**PA3768, Probable metallo-oxidoreductase in Pseudomonas aeruginosa**

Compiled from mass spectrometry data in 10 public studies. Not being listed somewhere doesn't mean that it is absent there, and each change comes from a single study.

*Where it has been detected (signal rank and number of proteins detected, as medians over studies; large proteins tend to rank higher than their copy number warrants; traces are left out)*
* cultured cells  no. 1200 of 3100 (8 studies, middle half 1100 to 1400)
* cultured cells (Pseudomonas aeruginosa with Pseudomonas phage phiKZ)  no. 1300 of 3000 (2 studies, 1100 to 1600)
* cultured cells (Pseudomonas aeruginosa with Pseudomonas phage WCHPA-P1)  no. 1800 of 3400 (1 study)
* intracellular in epithelial cells (Pseudomonas aeruginosa with Homo sapiens)  no. 2200 of 4200 (1 study)

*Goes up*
* carbenicillin (4 h) vs untreated 4 h control — Pseudomonas aeruginosa clinical isolate LESB58 grown in cation-adjusted Mueller-Hinton broth — 1.9-fold (n=4)